Title: Schizosaccharomyces pombe Uncharacterized N-acetyltransferase C663.13c (SPCC663.13c)

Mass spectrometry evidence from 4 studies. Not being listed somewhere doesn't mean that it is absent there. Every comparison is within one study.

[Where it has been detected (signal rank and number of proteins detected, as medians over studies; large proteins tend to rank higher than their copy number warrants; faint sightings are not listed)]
- cultured cells — #1200 of 2400 (3 studies, 790 to 1300)

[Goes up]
- phosphate starvation for 12 h vs phosphate-replete medium — culture medium of Schizosaccharomyces pombe cells grown in defined synthetic medium for 12 h — 2.8× (n=3)

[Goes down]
- thiamine (6 h, slp1 repression) vs 0 h — fission yeast p41-nmt1:slp1 cells grown in EMM — 2× (n=4)